Title: Palb2 Partner and localizer of BRCA2, Mus musculus [Q3U0P1]

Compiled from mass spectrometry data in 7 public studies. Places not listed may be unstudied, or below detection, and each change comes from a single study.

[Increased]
• CD8+ T cells from wild-type mice | CD3/CD28 stimulation for 48 h vs not stimulated, Foxk1 knockout | quantified only in KO 48 h (n=4)
• sorted male germ cells from mouse testis | zygotene vs leptotene spermatocytes | quantified only in Zygotene (n=3)

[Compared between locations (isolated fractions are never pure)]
• Mus musculus | GFP-positive interneurons vs GFP-negative cells, both sham | quantified only in GFP+ sham (n=6)

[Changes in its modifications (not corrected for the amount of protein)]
• S154 phosphorylation (Q3U0P1): mouse embryonic stem cells grown in SILAC medium | cisplatin (5 µM, 4 h) vs untreated | 4.6× higher (n=6)
• S462 phosphorylation (Q3U0P1): mouse embryonic stem cells grown in SILAC medium | cisplatin (5 µM, 4 h) vs untreated | 1.6× higher (n=6)
• S462 phosphorylation (Q3U0P1): mouse embryonic stem cells grown in SILAC medium | etoposide (0.5 µM, 4 h) vs untreated | 1.7× higher (n=2)
• S462 phosphorylation (UID114671): mouse IB10 embryonic stem cells | 1 Gy X-rays vs unirradiated, 0.5 h after irradiation | 1.7× higher (n=6)
• S462 phosphorylation (UID114671): mouse IB10 embryonic stem cells | 1 Gy X-rays vs unirradiated, 4 h after irradiation | 2.1× higher (n=6)
• S467 phosphorylation (UID114672): mouse IB10 embryonic stem cells | 1 Gy X-rays vs unirradiated, 0.5 h after irradiation | 1.6× higher (n=6)
• S467 phosphorylation (UID114672): mouse IB10 embryonic stem cells | 1 Gy X-rays vs unirradiated, 4 h after irradiation | 2.1× higher (n=6)
• S468 phosphorylation (Q3U0P1): mouse Ba/F3 pro-B cells expressing JAK2 V617F | Ybx1 shRNA knockdown vs non-targeting shRNA | 1.6× lower (n=4)
• S468 phosphorylation (Q3U0P1): mouse embryonic stem cells grown in SILAC medium | cisplatin (5 µM, 4 h) vs untreated | 1.8× lower (n=6)
• S468 phosphorylation (Q3U0P1): mouse embryonic stem cells grown in SILAC medium | etoposide (0.5 µM, 4 h) vs untreated | 2.7× lower (n=2)
• S700 phosphorylation (Q3U0P1): Erk1-knockout, Erk2-null mouse embryonic stem cells expressing analogue-sensitive Erk2 Q103A and inducible cRAF-ErT2 | 1-NM-PP1 vs DMSO pretreatment, both with 4OHT induction | 1.3× lower (n=3)